Caenorhabditis elegans CELE_T05G5.5 – Dephospho-CoA kinase 2 [E5QCF8]

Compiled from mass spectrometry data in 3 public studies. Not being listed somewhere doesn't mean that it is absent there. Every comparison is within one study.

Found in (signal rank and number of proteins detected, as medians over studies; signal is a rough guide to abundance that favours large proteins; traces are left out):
  dauer larva  rank 1600 of 3100 (1 study)
  young adult  rank 2700 of 5400 (1 study)
  whole animal  rank 3300 of 6000 (1 study)

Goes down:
  L3 larvae (exiting dauer) vs dauer larvae [whole daf-2(e1370) mutant Caenorhabditis elegans larvae]: 4.2-fold (n=3)